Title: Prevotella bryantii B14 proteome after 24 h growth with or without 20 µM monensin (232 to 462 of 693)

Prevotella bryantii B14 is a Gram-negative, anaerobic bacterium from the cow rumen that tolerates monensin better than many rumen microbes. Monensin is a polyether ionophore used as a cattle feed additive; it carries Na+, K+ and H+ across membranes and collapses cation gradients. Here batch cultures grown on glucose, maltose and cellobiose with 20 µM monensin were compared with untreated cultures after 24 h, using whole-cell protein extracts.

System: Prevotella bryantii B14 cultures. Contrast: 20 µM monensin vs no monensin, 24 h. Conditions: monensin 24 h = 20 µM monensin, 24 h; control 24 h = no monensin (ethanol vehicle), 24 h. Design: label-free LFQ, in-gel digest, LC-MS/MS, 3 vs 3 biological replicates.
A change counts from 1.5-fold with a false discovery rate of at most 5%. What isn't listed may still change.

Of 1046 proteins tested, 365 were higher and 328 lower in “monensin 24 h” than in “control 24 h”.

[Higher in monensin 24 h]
Altronate hydrolase (Altronic acid hydratase) (PBR_1318): 4.6-fold, 3/3 agree; Methionine aminopeptidase (map): 4.6-fold, 3/3 agree; Probable nicotinate-nucleotide pyrophosphorylase [carboxylating] (nadC): 4.6-fold, 3/3 agree; 3-isopropylmalate dehydratase (leuC): 4.5-fold, 3/3 agree; Cell shape-determining protein MreB (mreB): 4.5-fold, 3/3 agree; Peptide chain release factor 1 (prfA): 4.5-fold, 3/3 agree; Ferrous iron transport protein B (feoB): 4.5-fold, 3/3 agree; Iron-sulfur cluster carrier protein (mrp): 4.5-fold, 3/3 agree; Amidophosphoribosyltransferase (PBR_0912): 4.5-fold, 3/3 agree; UDP-N-acetylmuramoyl-tripeptide--D-alanyl-D-alanine ligase (murF): 4.5-fold, 3/3 agree; RelA/SpoT family protein (PBR_1930): 4.4-fold, 3/3 agree; Transketolase (PBR_1420): 4.4-fold, 3/3 agree; tRNA (guanine-N(7)-)-methyltransferase (trmB): 4.4-fold, 3/3 agree; Uncharacterized protein (PBR_1993): 4.4-fold, 3/3 agree; Vitamin B12-dependent ribonucleotide reductase (PBR_1649): 4.4-fold, 3/3 agree; Phosphoglucomutase/phosphomannomutase family protein (PBR_1984): 4.4-fold, 3/3 agree; ATP-dependent RNA helicase, DEAD/DEAH box family (PBR_2092): 4.4-fold, 3/3 agree; Alanine--tRNA ligase (alaS): 4.4-fold, 3/3 agree; Cell division protein FtsA (ftsA): 4.4-fold, 3/3 agree; UDP-N-acetylmuramoylalanine--D-glutamate ligase (murD): 4.4-fold, 3/3 agree; Protein RecA (recA): 4.3-fold, 3/3 agree; Pyridoxamine 5'-phosphate oxidase family protein (PBR_1291): 4.3-fold, 3/3 agree; PSP1 domain protein (PBR_1078): 4.3-fold, 3/3 agree.
A0A1H9JLP7: 4.3-fold, 3/3 agree; Phosphomannomutase (pgm): 4.3-fold, 3/3 agree; Uncharacterized protein (PBR_0511): 4.2-fold, 3/3 agree; ATPase AAA-type core domain-containing protein (PBR_1521): 4.2-fold, 3/3 agree; Methionine--tRNA ligase (metG): 4.2-fold, 3/3 agree; NusB family protein (PBR_1807): 4.2-fold, 3/3 agree; Acyltransferase domain protein (PBR_2365): 4.2-fold, 3/3 agree; dITP/XTP pyrophosphatase (rdgB): 4.1-fold, 3/3 agree; Fructokinase (PBR_0038): 4.1-fold, 3/3 agree; A0A1H9IU67: 4.1-fold, 3/3 agree; Proline--tRNA ligase (proS): 4-fold, 3/3 agree; Transcriptional regulator (PBR_2325): 4-fold, 3/3 agree; Competence/damage-inducible protein CinA domain protein (cinA): 4-fold, 3/3 agree; Uncharacterized protein (PBR_2047): 3.9-fold, 3/3 agree; Pantothenate synthetase (panC): 3.9-fold, 3/3 agree; 4-hydroxy-tetrahydrodipicolinate reductase (dapB): 3.9-fold, 3/3 agree; Esterase (PBR_1725): 3.9-fold, 3/3 agree; Altronate oxidoreductase (PBR_1060): 3.8-fold, 3/3 agree; Beta sliding clamp (dnaN): 3.8-fold, 3/3 agree; Phospholipid/glycerol acyltransferase domain-containing protein (PBR_2330): 3.8-fold, 3/3 agree; Trigger factor (tig): 3.8-fold, 3/3 agree; A0A1H8YTB1: 3.8-fold, 3/3 agree; Threonine--tRNA ligase (thrS): 3.8-fold, 3/3 agree.
Putative capsular synthesis regulator component B (PBR_1313): 3.7-fold, 3/3 agree; Aconitate hydratase A (PBR_2528): 3.6-fold, 3/3 agree; Elongation factor Tu (tuf): 3.6-fold, 3/3 agree; Peptidyl-prolyl cis-trans isomerase (ppiA): 3.6-fold, 3/3 agree; Ketol-acid reductoisomerase (ilvC): 3.6-fold, 3/3 agree; L-fucose isomerase-like protein (PBR_0769): 3.6-fold, 3/3 agree; Glucose-1-phosphate cytidylyltransferase (PBR_1275): 3.5-fold, 3/3 agree; Acetolactate synthase (ilvB): 3.5-fold, 3/3 agree; Pyruvate, phosphate dikinase (ppdK): 3.5-fold, 3/3 agree; Cyclic nucleotide-binding domain protein (PBR_2573): 3.5-fold, 3/3 agree; Aspartate-semialdehyde dehydrogenase (asd): 3.5-fold, 3/3 agree; AMP-binding family protein (fadD): 3.5-fold, 3/3 agree; Anaerobic ribonucleoside-triphosphate reductase (nrdD): 3.4-fold, 3/3 agree; SpoOJ protein (spo0J): 3.3-fold, 3/3 agree; Cytokinin riboside 5'-monophosphate phosphoribohydrolase (PBR_0036): 3.3-fold, 3/3 agree; Putative long-chain-fatty-acid--CoA ligase (PBR_2576): 3.3-fold, 3/3 agree; Carbamoyl-phosphate synthase, large subunit (carB): 3.3-fold, 3/3 agree; S-adenosylmethionine:tRNA ribosyltransferase-isomerase (queA): 3.3-fold, 3/3 agree; Cell division protein FtsZ (ftsZ): 3.2-fold, 3/3 agree; Glycerol-3-phosphate dehydrogenase (gpsA): 3.2-fold, 3/3 agree; Isoprenyl transferase (uppS): 3.2-fold, 3/3 agree; Signal recognition particle receptor FtsY (ftsY): 3.2-fold, 3/3 agree; Phosphoribosylformylglycinamidine synthase (purL): 3.1-fold, 3/3 agree.
Glycerate dehydrogenase (hprA): 3.1-fold, 3/3 agree; Glutamine--tRNA ligase (glnS): 3.1-fold, 3/3 agree; Cytidylate kinase (cmk): 3.1-fold, 3/3 agree; 2-isopropylmalate synthase (leuA): 3.1-fold, 3/3 agree; Polyribonucleotide nucleotidyltransferase (pnp): 3-fold, 3/3 agree; ABC transporter, ATP-binding protein (PBR_2188): 3-fold, 3/3 agree; Glutamate--tRNA ligase (gltX): 3-fold, 3/3 agree; 2-oxoglutarate oxidoreductase, alpha subunit (vorB): 3-fold, 3/3 agree; Alpha-amylase family protein (amyA): 3-fold, 3/3 agree; von Willebrand factor type A domain protein (PBR_2056): 3-fold, 3/3 agree; histidine kinase (PBR_0393): 2.9-fold, 3/3 agree; Phosphoribosylaminoimidazolecarboxamide formyltransferase/IMP cyclohydrolase (purH_2): 2.9-fold, 3/3 agree; Glutamate racemase (murI): 2.9-fold, 3/3 agree; tRNA uridine 5-carboxymethylaminomethyl modification enzyme MnmG (gidA): 2.9-fold, 3/3 agree; UDP-glucose 6-dehydrogenase (ugd): 2.8-fold, 3/3 agree; DNA-binding response regulator RprY (rprY): 2.8-fold, 3/3 agree; RNA polymerase sigma-70 factor (rpoD): 2.8-fold, 3/3 agree; Adenine phosphoribosyltransferase (apt): 2.8-fold, 3/3 agree; Na(+)-translocating NADH-quinone reductase subunit F (nqrF): 2.8-fold, 3/3 agree; Transcription termination/antitermination protein NusA (nusA): 2.8-fold, 3/3 agree; Carbamoyl phosphate synthase small chain (carA): 2.8-fold, 3/3 agree; Phosphoribosylamine--glycine ligase (purD): 2.8-fold, 3/3 agree; Putative glycogen synthase (PBR_2156): 2.8-fold, 3/3 agree.
Cysteine--tRNA ligase (cysS): 2.8-fold, 3/3 agree; Uncharacterized protein (PBR_0747): 2.8-fold, 3/3 agree; Elongation factor G (fusA): 2.7-fold, 3/3 agree; DUF4301 domain-containing protein (PBR_1929): 2.7-fold, 3/3 agree; Peptidase, M22 family (PBR_1451): 2.7-fold, 3/3 agree; NADH dehydrogenase I, d subunit (nuoCD): 2.7-fold, 3/3 agree; Translation initiation factor IF-2 (infB): 2.7-fold, 3/3 agree; Glycosyltransferase, group 2 family (PBR_1840): 2.7-fold, 3/3 agree; non-reducing end alpha-L-arabinofuranosidase (PBR_0794): 2.7-fold, 3/3 agree; Putative RNA methylase (PBR_2850): 2.7-fold, 3/3 agree; Macrolide export ATP-binding/permease protein MacB (PBR_0529): 2.7-fold, 3/3 agree; Signal recognition particle protein (ffh): 2.7-fold, 3/3 agree; Valine--tRNA ligase (valS): 2.7-fold, 3/3 agree; UDP-N-acetylglucosamine--N-acetylmuramyl-(pentapeptide) pyrophosphoryl-undecaprenol N-acetylglucosamine transferase (murG): 2.7-fold, 3/3 agree; Peptidase, M24 family protein (PBR_2294): 2.7-fold, 3/3 agree; Guanylate kinase (gmk): 2.7-fold, 3/3 agree; Serine hydroxymethyltransferase (glyA): 2.7-fold, 3/3 agree; Glucokinase (glcK): 2.6-fold, 3/3 agree; mannose-1-phosphate guanylyltransferase (manC): 2.6-fold, 3/3 agree; Ribosomal silencing factor RsfS (rsfS): 2.6-fold, 3/3 agree; Formate--tetrahydrofolate ligase (fhs): 2.6-fold, 3/3 agree; Putative restriction enzyme related protein (PBR_1192): 2.6-fold, 3/3 agree; Putative potassium uptake protein TrkA (PBR_2119): 2.6-fold, 3/3 agree.

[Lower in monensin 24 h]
TonB-dependent siderophore receptor (PBR_0438): 3.7-fold, 3/3 agree; Uncharacterized protein (PBR_0282): 3.6-fold, 3/3 agree; Gylcosyl hydrolase 115 C-terminal domain-containing protein (PBR_1604): 3.6-fold, 3/3 agree; Peptidase T (pepT): 3.6-fold, 3/3 agree; 6,7-dimethyl-8-ribityllumazine synthase (ribH): 3.6-fold, 3/3 agree; Outer membrane protein beta-barrel domain-containing protein (PBR_2304): 3.6-fold, 3/3 agree; Putative L-asparaginase (PBR_1713): 3.5-fold, 3/3 agree; Deoxyuridine 5'-triphosphate nucleotidohydrolase (dut): 3.5-fold, 3/3 agree; Putative lipoprotein (PBR_0910): 3.5-fold, 3/3 agree; Putative tetratricopeptide repeat domain protein (PBR_1916): 3.5-fold, 3/3 agree; Immunogenic 23 kDa lipoprotein PG3 (PBR_1942): 3.4-fold, 3/3 agree; Putative lipoprotein (PBR_1569): 3.4-fold, 3/3 agree; TonB-dependent receptor, plug (PBR_1734): 3.3-fold, 3/3 agree; Putative lipoprotein (PBR_1293): 3.3-fold, 3/3 agree; Putative flavin reductase domain protein (PBR_1279): 3.3-fold, 3/3 agree; Putative polysaccharide biosynthesis protein (PBR_1868): 3.3-fold, 3/3 agree; DUF4960 domain-containing protein (PBR_2402): 3.2-fold, 3/3 agree; Putative fibronectin, type III domain protein (PBR_0604): 3.2-fold, 3/3 agree; Uncharacterized protein (PBR_1712): 3.2-fold, 3/3 agree; Uncharacterized protein (PBR_0479): 3.2-fold, 3/3 agree; Outer membrane protein (PBR_0732): 3.2-fold, 3/3 agree.
Uncharacterized protein (PBR_0147): 3.1-fold, 3/3 agree; Glutamate dehydrogenase (PBR_2093): 3.1-fold, 3/3 agree; Outer membrane protein beta-barrel domain-containing protein (PBR_0800): 3.1-fold, 3/3 agree; Uncharacterized protein (PBR_2886): 3.1-fold, 2/2 agree; Uncharacterized protein (PBR_0464): 3.1-fold, 3/3 agree; Flavodoxin (PBR_2474): 3.1-fold, 3/3 agree; A0A1H9GZI8: 3-fold, 3/3 agree; Putative lipoprotein (PBR_1964): 3-fold, 3/3 agree; Uronate isomerase (uxaC): 3-fold, 3/3 agree; TonB-dependent receptor domain protein (PBR_2767): 3-fold, 2/2 agree; Outer membrane protein (PBR_0606): 3-fold, 3/3 agree; Outer membrane protein transport protein (Ompp1/fadl/todx) (PBR_1255): 3-fold, 3/3 agree; S-adenosylmethionine synthase (metK): 2.9-fold, 3/3 agree; Uncharacterized protein (PBR_2602): 2.9-fold, 3/3 agree; Carbohydrate-binding domain-containing protein (PBR_1705): 2.9-fold, 3/3 agree; Uncharacterized protein (PBR_1730): 2.9-fold, 3/3 agree; Uncharacterized protein (PBR_2609): 2.9-fold, 3/3 agree; Uncharacterized protein (PBR_1982): 2.9-fold, 3/3 agree; Putative membrane protein (PBR_0103): 2.9-fold, 3/3 agree; Multidrug resistance protein, FusA/NodT family (PBR_1678): 2.9-fold, 3/3 agree; Exo-1,4-beta glucosidase (PBR_0352): 2.8-fold, 3/3 agree.
Outer membrane protein beta-barrel domain-containing protein (PBR_0546): 2.8-fold, 3/3 agree; Lipolytic enzyme, G-D-S-L family (PBR_1745): 2.8-fold, 3/3 agree; 3-deoxy-8-phosphooctulonate synthase (kdsA): 2.8-fold, 3/3 agree; Putative RagB/SusD domain protein (PBR_0605): 2.8-fold, 3/3 agree; Co-chaperonin GroES (groS): 2.8-fold, 3/3 agree; N-acetyl-gamma-glutamyl-phosphate reductase (argC): 2.8-fold, 3/3 agree; Glutamate-1-semialdehyde 2,1-aminomutase (hemL): 2.8-fold, 3/3 agree; Glycosyl hydrolase, family 2 (PBR_0787): 2.7-fold, 3/3 agree; Putative lipoprotein (PBR_0387): 2.7-fold, 3/3 agree; Keto-hydroxyglutarate-aldolase/keto-deoxy-phosphogluconate aldolase (PBR_1315): 2.7-fold, 3/3 agree; Major outer membrane protein OmpA (PBR_1963): 2.7-fold, 3/3 agree; UPF0210 protein PBR_1955 (PBR_1955): 2.7-fold, 3/3 agree; Small heat shock protein (hsp20): 2.7-fold, 3/3 agree; Ppic-type ppiase domain protein (PBR_2816): 2.6-fold, 3/3 agree; RNA polymerase sigma-43 factor (sigA): 2.6-fold, 3/3 agree; Outer membrane protein beta-barrel domain-containing protein (PBR_1308): 2.6-fold, 3/3 agree; Conserved domain protein (PBR_1366): 2.6-fold, 3/3 agree; DUF4468 domain-containing protein (PBR_0165): 2.6-fold, 3/3 agree; N-succinylornithine carbamoyltransferase (argF'): 2.6-fold, 3/3 agree; Orotidine 5'-phosphate decarboxylase (pyrF): 2.6-fold, 3/3 agree; GldL family protein (gldL): 2.6-fold, 3/3 agree.
2-dehydro-3-deoxygluconokinase (PBR_1316): 2.6-fold, 3/3 agree; Putative lipoprotein (PBR_1848): 2.5-fold, 3/3 agree; Uncharacterized protein (PBR_1685): 2.5-fold, 3/3 agree; Purine nucleoside phosphorylase (PBR_0312): 2.5-fold, 3/3 agree; Phosphoribosylformylglycinamidine cyclo-ligase (purM): 2.5-fold, 3/3 agree; Uncharacterized protein (PBR_1494): 2.5-fold, 3/3 agree; Uncharacterized protein (PBR_0995): 2.5-fold, 3/3 agree; Putative lipoprotein (PBR_1365): 2.5-fold, 3/3 agree; beta-fructofuranosidase (PBR_2403): 2.5-fold, 3/3 agree; DUF4252 domain-containing protein (PBR_0049): 2.5-fold, 2/2 agree; Uncharacterized protein (PBR_0693): 2.5-fold, 3/3 agree; Xaa-Pro aminopeptidase (pepP): 2.4-fold, 3/3 agree; Tetratricopeptide repeat domain protein (PBR_1066): 2.4-fold, 3/3 agree; Large-conductance mechanosensitive channel (mscL): 2.4-fold, 3/3 agree; SusD/RagB family protein (PBR_0284): 2.4-fold, 3/3 agree; Putative outer membrane efflux protein (PBR_2034): 2.4-fold, 3/3 agree; Peptidyl-prolyl cis-trans isomerase (PBR_1214): 2.4-fold, 3/3 agree; Dipeptidyl-peptidase (PBR_0035): 2.4-fold, 3/3 agree; TonB-dependent outer membrane receptor (PBR_2400): 2.4-fold, 3/3 agree; Putative tetratricopeptide repeat domain protein (PBR_2866): 2.4-fold, 3/3 agree; Putative lipoprotein (PBR_1381): 2.4-fold, 2/2 agree.
Transcriptional regulator (PBR_2708): 2.4-fold, 2/2 agree; RagB/SusD domain protein (PBR_0731): 2.4-fold, 3/3 agree; Putative lipoprotein (PBR_1847): 2.4-fold, 3/3 agree; Putative SusD/RagB family protein (PBR_2392): 2.4-fold, 3/3 agree; 4-hydroxy-tetrahydrodipicolinate synthase (dapA): 2.3-fold, 3/3 agree; Alpha-glucosidase (PBR_1636): 2.3-fold, 3/3 agree; Outer membrane protein transport protein (Ompp1/fadl/todx) (PBR_2302): 2.3-fold, 3/3 agree; Putative lipoprotein (PBR_1422): 2.3-fold, 3/3 agree; Beta-galactosidase (PBR_1723): 2.3-fold, 3/3 agree; Putative outer membrane protein (PBR_0535): 2.3-fold, 3/3 agree; Small ribosomal subunit protein bS20 (rpsT): 2.3-fold, 3/3 agree; Endonuclease/exonuclease/phosphatase family protein (PBR_1850): 2.3-fold, 3/3 agree; Uncharacterized protein (PBR_2493): 2.3-fold, 3/3 agree; Putative outer membrane protein (PBR_0630): 2.3-fold, 3/3 agree; Uncharacterized protein (PBR_1849): 2.2-fold, 3/3 agree; UDP-galactopyranose mutase (glf): 2.2-fold, 3/3 agree; Pyrroline-5-carboxylate reductase (proC): 2.2-fold, 3/3 agree; Heat shock protein (PBR_1323): 2.2-fold, 3/3 agree; M18 family aminopeptidase (PBR_1779): 2.2-fold, 3/3 agree; TonB-linked outer membrane receptor P92 (PBR_1253): 2.2-fold, 3/3 agree; 3-methyl-2-oxobutanoate hydroxymethyltransferase (panB): 2.2-fold, 3/3 agree.
UMP kinase (pyrH): 2.2-fold, 3/3 agree; Xylulokinase (PBR_2548): 2.2-fold, 3/3 agree; Putative lipoprotein (PBR_1835): 2.2-fold, 3/3 agree; Outer membrane efflux protein (PBR_0522): 2.2-fold, 3/3 agree; GTP cyclohydrolase 1 type 2 homolog (PBR_1898): 2.2-fold, 3/3 agree; Small ribosomal subunit protein bS18 (rpsR): 2.1-fold, 3/3 agree; 3-oxoacyl-[acyl-carrier-protein] synthase 1 (PBR_1719): 2.1-fold, 3/3 agree; Dinitrogenase iron-molybdenum cofactor biosynthesis (PBR_2395): 2.1-fold, 3/3 agree; DUF6850 domain-containing protein (PBR_0433): 2.1-fold, 2/2 agree; Large ribosomal subunit protein bL31B (rpmE): 2.1-fold, 3/3 agree; Isocitrate dehydrogenase [NADP] (PBR_0370): 2.1-fold, 3/3 agree.